# carB, carbamoyl-phosphate synthase large subunit, Vibrio parahaemolyticus [NZ_MQUE01000014.1_prot_WP_005461228.1_60]

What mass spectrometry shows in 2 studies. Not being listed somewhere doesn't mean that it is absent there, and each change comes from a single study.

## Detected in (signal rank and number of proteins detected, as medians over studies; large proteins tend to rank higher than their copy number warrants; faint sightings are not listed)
- cultured cells	#180 of 2200 (1 study)
- biofilm	#320 of 1600 (1 study)

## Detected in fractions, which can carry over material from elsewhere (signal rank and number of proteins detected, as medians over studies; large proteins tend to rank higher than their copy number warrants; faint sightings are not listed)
- cultured cells, culture medium	#300 of 1200 (1 study)